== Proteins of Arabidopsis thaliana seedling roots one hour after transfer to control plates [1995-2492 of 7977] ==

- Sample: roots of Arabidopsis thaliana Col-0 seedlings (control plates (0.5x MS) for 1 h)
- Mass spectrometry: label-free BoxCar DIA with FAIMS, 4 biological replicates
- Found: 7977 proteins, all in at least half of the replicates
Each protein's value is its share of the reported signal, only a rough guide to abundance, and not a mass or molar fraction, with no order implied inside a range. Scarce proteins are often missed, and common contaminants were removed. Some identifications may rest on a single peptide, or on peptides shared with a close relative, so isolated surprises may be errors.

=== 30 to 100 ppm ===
Gene or accession,Protein
AAE17,"Probable acyl-activating enzyme 17, peroxisomal"
ABCA5,ABC transporter A family member 5
ABCC4,ABC transporter C family member 4
ABCD1,ABC transporter D family member 1
ABCE2,ABC transporter E family member 2
ABCI21,ABC transporter I family member 21
ACA10,"Calcium-transporting ATPase 10, plasma membrane-type"
accD,"Acetyl-coenzyme A carboxylase carboxyl transferase subunit beta, chloroplastic"
ACH2,Acyl-CoA hydrolase 2
ACLA-3,ATP-citrate synthase alpha chain protein 3
ADH2,Alcohol dehydrogenase class-3
AHASS1,"Acetolactate synthase small subunit 1, chloroplastic"
AHP5,Histidine-containing phosphotransfer protein 5
AIG2LC,AIG2-like protein C
AIP1-2,Actin-interacting protein 1-2
AKHSDH2,"Bifunctional aspartokinase/homoserine dehydrogenase 2, chloroplastic"
AKR2B,Ankyrin repeat domain-containing protein 2B
ALPHA-ADR,AP-2 complex subunit alpha-1
ALPHAC-AD,AP-2 complex subunit alpha-2
ALY3,THO complex subunit 4C
ANN3,Annexin D3
APP1,Aminopeptidase P1
APUM5,Pumilio homolog 5
ARD3,Acireductone dioxygenase 3
ASMT,Acetylserotonin O-methyltransferase
ASP4,"Aspartate aminotransferase, cytoplasmic isozyme 2"
At1g03030,P-loop containing nucleoside triphosphate hydrolases superfamily protein
AT1G05960,ARM repeat superfamily protein
AT1G11930,Putative pyridoxal phosphate-dependent enzyme%2C YBL036C type
At1g17620,Late embryogenesis abundant (LEA) hydroxyproline-rich glycoprotein family
At1g18250,Thaumatin-like protein
At1g20770,coiled-coil protein
At1g21900,Transmembrane emp24 domain-containing protein p24delta5
At1g22280,Probable protein phosphatase 2C 9
AT1G24800.1,F-box family protein
At1g26850,Probable methyltransferase PMT2
At1g27090,glycine-rich protein
AT1G29050.1,TRICHOME BIREFRINGENCE-LIKE 38
At1g30630,Coatomer subunit epsilon-1
At1g31160,HISTIDINE TRIAD NUCLEOTIDE-BINDING 2
At1g33230,TMPIT-like protein
At1g33810,zinc finger/BTB domain protein
AT1G34630,transmembrane protein
At1g41830,SKU5-similar 6
AT1G48860.1,RNA 3'-terminal phosphate cyclase/enolpyruvate transferase%2C alpha/beta
AT1G49670.1,ARP protein (REF)
At1g50920,Nucleolar GTP-binding protein 1
AT1G51850.1,Leucine-rich repeat protein kinase family protein
At1g54220,"Dihydrolipoyllysine-residue acetyltransferase component 3 of pyruvate dehydrogenase complex, mitochondrial"
At1g62870,F16P17.2 protein
At1g64840,F-box/kelch-repeat protein At1g64840
AT1G65540.1,LETM1-like protein
At1g66800,NAD(P)-binding Rossmann-fold superfamily protein
At1g67280,"Probable lactoylglutathione lyase, chloroplastic"
At1g67900,BTB/POZ domain-containing protein At1g67900
At1g68680,SH3/FCH domain protein
AT1G69340,appr-1-p processing enzyme family protein
At1g73230,Nascent polypeptide-associated complex subunit beta
At1g74010,Calcium-dependent phosphotriesterase superfamily protein
At1g75280,Isoflavone reductase homolog P3
AT1G76010,Alba DNA/RNA-binding protein
At1g76760,"Thioredoxin Y1, chloroplastic"
At1g77520,O-methyltransferase family protein
At1g79990,Coatomer subunit beta'-1
AT2G03640,Nuclear transport factor 2 (NTF2) family protein with RNA binding (RRM-RBD-RNP motifs) domain-containing protein
At2g04520,Nucleic acid-binding%2C OB-fold-like protein
AT2G04900,Transmembrane protein 256 homolog
At2g15900,phox domain-containing protein
At2g16300,F-box protein At2g16300
At2g16760,Calcium-dependent phosphotriesterase superfamily protein
At2g17340,Damage-control phosphatase At2g17340
AT2G18740.1,Small nuclear ribonucleoprotein family protein
AT2G20320,DENN (AEX-3) domain-containing protein
At2g22400,S-adenosyl-L-methionine-dependent methyltransferases superfamily protein
At2g25970,KH domain-containing protein
AT2G30200.1,EMBRYO DEFECTIVE 3147
At2g33590,NAD(P)-binding Rossmann-fold superfamily protein
At2g38770,P-loop containing nucleoside triphosphate hydrolases superfamily protein
At2g39805,Integral membrane Yip1 family protein
At2g40600,appr-1-p processing enzyme family protein
At2g41380,S-adenosyl-L-methionine-dependent methyltransferases superfamily protein
AT2G43780,cytochrome oxidase assembly protein
At2g44640,TRIGALACTOSYLDIACYLGLYCEROL-like protein
At2g45300,"3-phosphoshikimate 1-carboxyvinyltransferase, chloroplastic"
AT2G46780,RNA-binding (RRM/RBD/RNP motifs) family protein
AT2G47960.1,trafficking protein particle complex subunit-like protein
AT3G01850,Aldolase-type TIM barrel family protein
AT3G01930,Major facilitator superfamily protein
At3g02320,tRNA (guanine(26)-N(2))-dimethyltransferase 2
At3g02710,ARM repeat superfamily protein
At3g03320,RNA-binding ASCH domain protein
At3g04480,endoribonuclease
AT3G04710,ankyrin repeat family protein
At3g05230,Signal peptidase complex subunit 3A
AT3G05900,neurofilament protein-like protein
At3g06610,DNA-binding enhancer protein-like protein
AT3G07460,transmembrane protein%2C putative (Protein of unknown function%2C DUF538)
AT3G07480.1,2Fe-2S ferredoxin-like superfamily protein
At3g07690,"Glycerol-3-phosphate dehydrogenase [NAD(+)] At3g07690, cytosolic"
At3g12050,Aha1 domain-containing protein
At3g15710,Peptidase S24/S26A/S26B/S26C family protein
AT3G17300,COMPLEX 1 LYR-like protein
AT3G17900,heat-inducible transcription repressor
At3g20940,cytochrome P450%2C family 705%2C subfamily A%2C polypeptide 30
At3g21400,dynein beta chain%2C ciliary protein
At3g23300,Probable methyltransferase PMT1
AT3G23640.1,heteroglycan glucosidase 1
AT3G26360,Ribosomal protein S21 family protein
AT3G28720,transmembrane protein
At3g51120,Zinc finger CCCH domain-containing protein 44
AT3G60450,Phosphoglycerate mutase family protein
At3g62310,Probable pre-mRNA-splicing factor ATP-dependent RNA helicase DEAH2
At3g62920,zinc metalloproteinase aureolysin
At4g01990,"Pentatricopeptide repeat-containing protein At4g01990, mitochondrial"
At4g02340,alpha/beta-Hydrolases superfamily protein
At4g11860,FAM63A-like protein (DUF544)
At4g13360,"3-hydroxyisobutyryl-CoA hydrolase-like protein 3, mitochondrial"
At4g13860,RNA-binding (RRM/RBD/RNP motifs) family protein
At4g14100,Uncharacterized protein At4g14100
At4g15955,alpha/beta-Hydrolases superfamily protein
AT4G15960.1,alpha/beta-Hydrolases superfamily protein
At4g22000,tyrosine sulfotransferase-like protein
AT4G23470,PLAC8 family protein
At4g27020,inositol-1%2C4%2C5-trisphosphate 5-phosphatase
At4g27640,ARM repeat superfamily protein
At4g29190,Zinc finger CCCH domain-containing protein 49
At4g30140,GDSL esterase/lipase At4g30140
AT4G30990,ARM repeat superfamily protein
At4g31080,integral membrane metal-binding family protein (DUF2296)
At4g31490,Coatomer subunit beta-2
At4g36750,Probable NAD(P)H dehydrogenase (quinone) FQR1-like 2
At4g39880,Ribosomal protein L23/L15e family protein
AT5G05210,Surfeit locus protein 6
At5g06060,Tropinone reductase homolog At5g06060
At5g07340,Calnexin homolog 2
At5g07870,HXXXD-type acyl-transferase family protein
AT5G08580.1,Calcium-binding EF hand family protein
At5g10920,"Argininosuccinate lyase, chloroplastic"
At5g11240,transducin family protein / WD-40 repeat family protein
At5g11770,"NADH dehydrogenase [ubiquinone] iron-sulfur protein 7, mitochondrial"
At5g11810,rhomboid family protein
At5g11900,Translation initiation factor SUI1 family protein
At5g12940,Leucine-rich repeat (LRR) family protein
At5g14150,DUF642 domain-containing protein
At5g14170,SWI/SNF complex component SNF12 homolog
AT5G15270,RNA-binding KH domain-containing protein
At5g16040,Regulator of chromosome condensation (RCC1) family protein
AT5G16280.1,Tetratricopeptide repeat (TPR)-like superfamily protein
AT5G17070.1,serine/threonine-protein phosphatase 4 regulatory subunit-like protein
AT5G17530,phosphoglucosamine mutase family protein
At5g19050,alpha/beta-Hydrolases superfamily protein
At5g20660,Zn-dependent exopeptidases superfamily protein
AT5G21950,alpha/beta-Hydrolases superfamily protein
At5g22140,FAD/NAD(P)-binding oxidoreductase family protein
AT5G23200.1,
At5g23390,polygalacturonase inhibitor (DUF639)
At5g24710,Transducin/WD40 repeat-like superfamily protein
AT5G37475,Translation initiation factor eIF3 subunit
At5g38020,S-adenosyl-L-methionine-dependent methyltransferases superfamily protein
AT5G42150.1,Glutathione S-transferase family protein
AT5G49215,Pectin lyase-like superfamily protein
AT5G49900,Beta-glucosidase%2C GBA2 type family protein
AT5G51410.1,LUC7 N terminus domain-containing protein
AT5G54870.1,inositol-1%2C4%2C5-trisphosphate 5-phosphatase
AT5G58640,Selenoprotein%2C Rdx type
At5g59680,Probable LRR receptor-like serine/threonine-protein kinase At5g59680
At5g61510,GroES-like zinc-binding alcohol dehydrogenase family protein
At5g64030,Probable methyltransferase PMT26
AT5G64420.1,DNA polymerase V family
At5g65560,Pentatricopeptide repeat-containing protein At5g65560
At5g65750,2-oxoglutarate dehydrogenase%2C E1 component
At5g66590,CAP (Cysteine-rich secretory proteins%2C Antigen 5%2C and Pathogenesis-related 1 protein) superfamily protein
At5g67150,HXXXD-type acyl-transferase family protein
ATJ2,Chaperone protein dnaJ 2
ATTI4,Defensin-like protein 196
AVPL1,Pyrophosphate-energized membrane proton pump 2
BAM1,"Beta-amylase 1, chloroplastic"
BCAT3,"Branched-chain-amino-acid aminotransferase 3, chloroplastic"
BCE2,"Lipoamide acyltransferase component of branched-chain alpha-keto acid dehydrogenase complex, mitochondrial"
BCHC1,BEACH domain-containing protein C1
BCHC2,BEACH domain-containing protein C2
BGAL1,Beta-galactosidase 1
BGAL6,Beta-galactosidase 6
BGLU25,Probable inactive beta-glucosidase 25
BOLA1,"Protein BOLA1, chloroplastic"
BOLA2,Protein BOLA2
BRO1,Vacuolar-sorting protein BRO1
BXL6,Probable beta-D-xylosidase 6
CAD5,Cinnamyl alcohol dehydrogenase 5
CALS9,Callose synthase 9
CASP3,Casparian strip membrane protein 3
CAT4,"Cationic amino acid transporter 4, vacuolar"
CBL9,Calcineurin B-like protein 9
CBP60B,Calmodulin-binding protein 60 B
CBP60C,Calmodulin-binding protein 60 C
CBSCBSPB3,CBS domain-containing protein CBSCBSPB3
CCR1,Cinnamoyl-CoA reductase 1
CDC48A,Cell division control protein 48 homolog A
CDC48C,Cell division control protein 48 homolog C
CDKB1-1,Cyclin-dependent kinase B1-1
CESA3,Cellulose synthase A catalytic subunit 3 [UDP-forming]
CHI-B,Basic endochitinase B
CHX16,Cation/H(+) antiporter 16
CIB22,NADH dehydrogenase [ubiquinone] 1 beta subcomplex subunit 9
CID4,Polyadenylate-binding protein-interacting protein 4
CKA4,"Casein kinase II subunit alpha-4, chloroplastic"
CLPP4,"ATP-dependent Clp protease proteolytic subunit 4, chloroplastic"
CLPR1,"ATP-dependent Clp protease proteolytic subunit-related protein 1, chloroplastic"
COG3,Conserved oligomeric Golgi complex subunit 3
COG4,Conserved oligomeric Golgi complex subunit 4
COG6,Conserved oligomeric Golgi complex subunit 6
CP29B,"RNA-binding protein CP29B, chloroplastic"
CPEFG,"Elongation factor G, chloroplastic"
CPI1,Cycloeucalenol cycloisomerase
CPK23,Calcium-dependent protein kinase 23
CPL1,RNA polymerase II C-terminal domain phosphatase-like 1
CPP1,"Protein CHAPERONE-LIKE PROTEIN OF POR1, chloroplastic"
CRT2,Calreticulin-2
CRWN4/BCAT5,Protein CROWDED NUCLEI 4
CSD1,Superoxide dismutase [Cu-Zn] 1
CSD2,"Superoxide dismutase [Cu-Zn] 2, chloroplastic"
CSN1,COP9 signalosome complex subunit 1
CUL1,Cullin-1
CXE2,Probable carboxylesterase 2
CYCD1-1,Cyclin-D1-1
CYCLASE1,Cyclase-like protein 1
CYCLASE2,Cyclase-like protein 2
CYP18-1,Peptidyl-prolyl cis-trans isomerase CYP18-1
CYP71B15,Bifunctional dihydrocamalexate synthase/camalexin synthase
CYP71B29,Cytochrome P450 71B29
CYP71B6,Cytochrome P450 71B6
CYP74A,"Allene oxide synthase, chloroplastic"
CYP86A1,Cytochrome P450 86A1
CYS1,Cysteine proteinase inhibitor 1
CYSC1,"Bifunctional L-3-cyanoalanine synthase/cysteine synthase C1, mitochondrial"
D14,Strigolactone esterase D14
D2HGDH,"D-2-hydroxyglutarate dehydrogenase, mitochondrial"
DCD,"Bifunctional D-cysteine desulfhydrase/1-aminocyclopropane-1-carboxylate deaminase, mitochondrial"
DDB1B,DNA damage-binding protein 1b
DEK3,DEK domain-containing chromatin-associated protein 3
DER1,Derlin-1
DET2,Steroid 5-alpha-reductase DET2
DHS2,"Phospho-2-dehydro-3-deoxyheptonate aldolase 2, chloroplastic"
DPE2,4-alpha-glucanotransferase DPE2
DRP1E,Phragmoplastin DRP1E
DRP3B,Dynamin-related protein 3B
DUT,Deoxyuridine 5'-triphosphate nucleotidohydrolase
EBP2,Probable rRNA-processing protein EBP2 homolog
ECR,Very-long-chain enoyl-CoA reductase
ECR1,NEDD8-activating enzyme E1 catalytic subunit
EFTS,"Elongation factor Ts, mitochondrial"
EHD1,EH domain-containing protein 1
EIF(ISO)4E,Eukaryotic translation initiation factor isoform 4E
EIF4B2,Eukaryotic translation initiation factor 4B2
ENODL17,Early nodulin-like protein 17
ENP1,Bystin
ERDJ2A,DnaJ protein ERDJ2A
ERF1-3,Eukaryotic peptide chain release factor subunit 1-3
EULS3,Ricin B-like lectin EULS3
EXLA1,Expansin-like A1
FCLY,Farnesylcysteine lyase
FER3,"Ferritin-3, chloroplastic"
FIP1,GEM-like protein 1
FIP37,FKBP12-interacting protein of 37 kDa
FIS1A,Mitochondrial fission 1 protein A
FLA15,Fasciclin-like arabinogalactan protein 15
FMOGS-OX5,Flavin-containing monooxygenase FMO GS-OX5
FTRA2,"Ferredoxin-thioredoxin reductase subunit A2, chloroplastic"
FUC1,Alpha-L-fucosidase 1
FYPP1,Phytochrome-associated serine/threonine-protein phosphatase 1
G6PD2,"Glucose-6-phosphate 1-dehydrogenase 2, chloroplastic"
GAF1,Zinc finger protein GAI-ASSOCIATED FACTOR 1
GAMMACAL2,"Gamma carbonic anhydrase-like 2, mitochondrial"
GASA1,Gibberellin-regulated protein 1
GDI1,Rho GDP-dissociation inhibitor 1
GDPD5,Glycerophosphodiester phosphodiesterase GDPD5
GET3B,ATPase GET3B
GGAT2,Glutamate--glyoxylate aminotransferase 2
GH3.17,Indole-3-acetic acid-amido synthetase GH3.17
GLDP1,"Glycine dehydrogenase (decarboxylating) 1, mitochondrial"
GLX2-2,Hydroxyacylglutathione hydrolase cytoplasmic
GLYK,"D-glycerate 3-kinase, chloroplastic"
GNTI,"Alpha-1,3-mannosyl-glycoprotein 2-beta-N-acetylglucosaminyltransferase"
GPAT4,Glycerol-3-phosphate 2-O-acyltransferase 4
GPAT9,Glycerol-3-phosphate acyltransferase 9
GPP2,(DL)-glycerol-3-phosphatase 2
GRXS14,"Monothiol glutaredoxin-S14, chloroplastic"
GRXS17,Monothiol glutaredoxin-S17
GSA1,"Glutamate-1-semialdehyde 2,1-aminomutase 1, chloroplastic"
GSTT1,Glutathione S-transferase T1
GSTU5,Glutathione S-transferase U5
HDA2,Histone deacetylase 2
HDT2,Histone deacetylase HDT2
HDT3,Histone deacetylase HDT3
HIT4,Protein HEAT INTOLERANT 4
HLB1,Protein HLB1
HMGCL,"Hydroxymethylglutaryl-CoA lyase, mitochondrial"
HOP1,Hsp70-Hsp90 organizing protein 1
HOP2,Hsp70-Hsp90 organizing protein 2
HOS15,WD40 repeat-containing protein HOS15
HPAT1,Hydroxyproline O-arabinosyltransferase 1
I-2,Protein phosphatase inhibitor 2
IMK3,Probable leucine-rich repeat receptor-like protein kinase IMK3
IMPA3,Importin subunit alpha-3
IMPA4,Importin subunit alpha-4
IPMS2,"2-isopropylmalate synthase 2, chloroplastic"
IPS3,Probable inositol 3-phosphate synthase isozyme 3
IRT1,Fe(2+) transport protein 1
ISPG,"4-hydroxy-3-methylbut-2-en-1-yl diphosphate synthase (ferredoxin), chloroplastic"
KAT1,"3-ketoacyl-CoA thiolase 1, peroxisomal"
KDSA1,2-dehydro-3-deoxyphosphooctonate aldolase 1
KEG,E3 ubiquitin-protein ligase KEG
LACS7,"Long chain acyl-CoA synthetase 7, peroxisomal"
LAP3,"Leucine aminopeptidase 3, chloroplastic"
LCB1,Long chain base biosynthesis protein 1
LKR/SDH,Alpha-aminoadipic semialdehyde synthase
LOX5,Linoleate 9S-lipoxygenase 5
LPAT2,1-acyl-sn-glycerol-3-phosphate acyltransferase 2
LSM6A,Sm-like protein LSM6A
LYM1,LysM domain-containing GPI-anchored protein 1
MBD10,Methyl-CpG-binding domain-containing protein 10
MES2,Methylesterase 2
MES3,Methylesterase 3
MFDX2,"Adrenodoxin-like protein 2, mitochondrial"
MOB1A,MOB kinase activator-like 1A
MOCS3,Adenylyltransferase and sulfurtransferase MOCS3
MOR1,Protein MOR1
MPK2,Mitogen-activated protein kinase 2
MSD1,"Superoxide dismutase [Mn] 1, mitochondrial"
MSR1,Protein MANNAN SYNTHESIS-RELATED 1
MSRB2,"Peptide methionine sulfoxide reductase B2, chloroplastic"
MSRB9,Peptide methionine sulfoxide reductase B9
NBP35,Cytosolic Fe-S cluster assembly factor NBP35
NHL1,NDR1/HIN1-like protein 1
NHL10,NDR1/HIN1-like protein 10
NIFS1,"Cysteine desulfurase, mitochondrial"
NOP2A,25S rRNA (cytosine-C(5))-methyltransferase NOP2A
NPF8.3,Protein NRT1/ PTR FAMILY 8.3
NPSN13,Novel plant SNARE 13
NQR,NADPH:quinone oxidoreductase
NRP1,NAP1-related protein 1
NSH3,Nucleoside hydrolase 3
NSP5,Thiohydroximate-O-sulfate sulfur/sulfate-lyase (nitrile-forming) NSP5
NUA,Nuclear-pore anchor
OASB,"Cysteine synthase, chloroplastic/chromoplastic"
OMR1,"Threonine dehydratase biosynthetic, chloroplastic"
OPR2,12-oxophytodienoate reductase 2
OSCA1,Hyperosmolality-gated Ca2+ permeable channel 1.1
OVA1,"Methionine--tRNA ligase, chloroplastic/mitochondrial"
OVA3,"Glutamate--tRNA ligase, chloroplastic/mitochondrial"
P5CSB,Delta-1-pyrroline-5-carboxylate synthase B
PABN1,Polyadenylate-binding protein 1
PAE2,Proteasome subunit alpha type-5-B
PAH2,Phosphatidate phosphatase PAH2
PAL1,Phenylalanine ammonia-lyase 1
PAM16L2,Mitochondrial import inner membrane translocase subunit PAM16 like 2
PAO5,Probable polyamine oxidase 5
PAP10,Purple acid phosphatase 10
PAP2,"Probable plastid-lipid-associated protein 2, chloroplastic"
PATROL1,Protein unc-13 homolog
PCR2,Protein PLANT CADMIUM RESISTANCE 2
PDH-E1 BETA,"Pyruvate dehydrogenase E1 component subunit beta-2, chloroplastic"
PER12,Peroxidase 12
PER47,Peroxidase 47
PFD5,Prefoldin subunit 5
PFK5,"ATP-dependent 6-phosphofructokinase 5, chloroplastic"
PGDH2,"D-3-phosphoglycerate dehydrogenase 2, chloroplastic"
PHB6,"Prohibitin-6, mitochondrial"
PHS1,Alpha-glucan phosphorylase 1
PI4KA1,Phosphatidylinositol 4-kinase alpha 1
PIP,Proline iminopeptidase
PLDGAMMA1,Phospholipase D gamma 1
PMEI6,Pectinesterase inhibitor 6
PMP22,Peroxisomal membrane protein PMP22
PP2A3,Serine/threonine-protein phosphatase PP2A-3 catalytic subunit
PP2C42,Probable protein phosphatase 2C 42
PPC2,Phosphoenolpyruvate carboxylase 2
PREP1,"Presequence protease 1, chloroplastic/mitochondrial"
PRP19A,Pre-mRNA-processing factor 19 homolog 1
PRP3,Proline-rich protein 3
PRP39-1,Pre-mRNA-processing factor 39-1
PRR1,Pinoresinol reductase 1
PRS4,Ribose-phosphate pyrophosphokinase 4
PRXIIC,Peroxiredoxin-2C
PSAL,"Photosystem I reaction center subunit XI, chloroplastic"
psbC,Photosystem II CP43 reaction center protein
PSP,"Phosphoserine phosphatase, chloroplastic"
PUB1,Probable ubiquitin conjugation factor E4
PUB41,U-box domain-containing protein 41
PUMP2,Mitochondrial uncoupling protein 2
PUR7,"Phosphoribosylaminoimidazole-succinocarboxamide synthase, chloroplastic"
PUX7,Plant UBX domain-containing protein 7
PUX8,Plant UBX domain-containing protein 8
QCR7-2,"Cytochrome b-c1 complex subunit 7-2, mitochondrial"
QQT2,GPN-loop GTPase QQT2
RABA1A,Ras-related protein RABA1a
RAD23A,Probable ubiquitin receptor RAD23a
RANBP1A,Ran-binding protein 1 homolog a
RANBP1B,Ran-binding protein 1 homolog b
RANGAP1,RAN GTPase-activating protein 1
RBG3,"Glycine-rich RNA-binding protein 3, mitochondrial"
RCA,"Ribulose bisphosphate carboxylase/oxygenase activase, chloroplastic"
REM1.4,Remorin 1.4
RGLG5,E3 ubiquitin-protein ligase RGLG5
RGTA1,Geranylgeranyl transferase type-2 subunit alpha 1
RH14,DEAD-box ATP-dependent RNA helicase 14
RH20,DEAD-box ATP-dependent RNA helicase 20
RH51,DEAD-box ATP-dependent RNA helicase 51
RH52,DEAD-box ATP-dependent RNA helicase 52
RHM2,"Trifunctional UDP-glucose 4,6-dehydratase/UDP-4-keto-6-deoxy-D-glucose 3,5-epimerase/UDP-4-keto-L-rhamnose-reductase RHM2"
RIBA2,"Monofunctional riboflavin biosynthesis protein RIBA 2, chloroplastic"
RICE1,Protein RISC-INTERACTING CLEARING 3'-5' EXORIBONUCLEASE 1
RLK902,Probable inactive receptor kinase RLK902
RPE,"Ribulose-5-phosphate-3-epimerase, chloroplastic"
RPL10AA,Large ribosomal subunit protein uL1z
RPL11,Large ribosomal subunit protein uL11c
RPL19C,Large ribosomal subunit protein eL19y
RPL24C,Probable ribosome biogenesis protein RLP24
RPL28C,Large ribosomal subunit protein eL28y
RPL35AC,Large ribosomal subunit protein eL33y
RPL6A,Large ribosomal subunit protein eL6z
RPL7A,Large ribosomal subunit protein uL30z
RPN13,26S proteasome regulatory subunit RPN13
RPP3A,Large ribosomal subunit protein P3z
RPS14C,Small ribosomal subunit protein uS11x
RPS19A,Small ribosomal subunit protein eS19z
RPS29A,Small ribosomal subunit protein uS14z/uS14y/uS14x
RPT3,26S proteasome regulatory subunit 6B homolog
RPT4A,26S proteasome regulatory subunit 10B homolog A
RRP41L,Exosome complex component RRP41-like
RRP5,rRNA biogenesis protein RRP5
RTNLB12,Reticulon-like protein B12
S-ACP-DES5,"Stearoyl-[acyl-carrier-protein] 9-desaturase 5, chloroplastic"
SAD2,Importin beta-like SAD2
SDR1,(+)-neomenthol dehydrogenase
SDR4,Short-chain dehydrogenase reductase 4
SEC10a,Exocyst complex component SEC10a
SFH3,Phosphatidylinositol/phosphatidylcholine transfer protein SFH3
SGPP,Haloacid dehalogenase-like hydrolase domain-containing protein Sgpp
SGS3,Protein SUPPRESSOR OF GENE SILENCING 3
SGT1A,Protein SGT1 homolog A
SIP2-1,Probable aquaporin SIP2-1
SKS1,Monocopper oxidase-like protein SKS1
SLY1,SEC1 family transport protein SLY1
SNX2A,Sorting nexin 2A
SOT12,Cytosolic sulfotransferase 12
SPS2,Probable sucrose-phosphate synthase 2
SPT16,FACT complex subunit SPT16
SR34,Serine/arginine-rich-splicing factor SR34
SRC2,Protein SRC2 homolog
SRP-54C,Signal recognition particle subunit SRP54 3
STL2P,SEC12-like protein 2
STP1,Sugar transport protein 1
STT3A,Dolichyl-diphosphooligosaccharide--protein glycosyltransferase subunit STT3A
STT3B,Dolichyl-diphosphooligosaccharide--protein glycosyltransferase subunit STT3B
STY8,Serine/threonine-protein kinase STY8
TBL40,Protein trichome birefringence-like 40
TFCA,Tubulin-folding cofactor A
TFCB,Tubulin-folding cofactor B
TFIIB2,Transcription initiation factor IIB-2
TGD4,"Protein TRIGALACTOSYLDIACYLGLYCEROL 4, chloroplastic"
TIC20-II,"Protein TIC 20-II, chloroplastic"
TIC22,"Protein TIC 22, chloroplastic"
TIM23-2,Mitochondrial import inner membrane translocase subunit TIM23-2
TIM9,Mitochondrial import inner membrane translocase subunit TIM9
TIP1-1,Aquaporin TIP1-1
TIP41L,TIP41-like protein
TMN2,Transmembrane 9 superfamily member 2
TMN3,Transmembrane 9 superfamily member 3
TOC75-3,"Protein TOC75-3, chloroplastic"
TOL6,TOM1-like protein 6
TOM40-1,Mitochondrial import receptor subunit TOM40-1
TOPP2,Serine/threonine-protein phosphatase PP1 isozyme 2
TRI,Tropinone reductase homolog At2g29330
TRM32,Protein TRM32
TRX4,Thioredoxin H4
TS2,"Threonine synthase 2, chloroplastic"
UAH,Ureidoglycolate hydrolase
UBC13,Ubiquitin-conjugating enzyme E2 13
UBC16,Probable ubiquitin-conjugating enzyme E2 16
UBC30,Ubiquitin-conjugating enzyme E2 30
UBP12,Ubiquitin C-terminal hydrolase 12
UBP24,Ubiquitin carboxyl-terminal hydrolase 24
UGE1,Bifunctional UDP-glucose 4-epimerase and UDP-xylose 4-epimerase 1
UGT76E4,UDP-glycosyltransferase 76E4
UPL1,E3 ubiquitin-protein ligase UPL1
VHA-E3,V-type proton ATPase subunit E3
VPS11,Vacuolar protein-sorting-associated protein 11 homolog
VPS2.1,Vacuolar protein sorting-associated protein 2 homolog 1
VPS26B,Vacuolar protein sorting-associated protein 26B
VPS41,Vacuolar protein sorting-associated protein 41 homolog
VPS53,Vacuolar protein sorting-associated protein 53 A
VSP1,Vegetative storage protein 1
VSR3,Vacuolar-sorting receptor 3
VSR4,Vacuolar-sorting receptor 4
WAV2,Alpha/beta hydrolase domain-containing protein WAV2
WEB1,Protein WEAK CHLOROPLAST MOVEMENT UNDER BLUE LIGHT 1
WIN2,Probable protein phosphatase 2C 59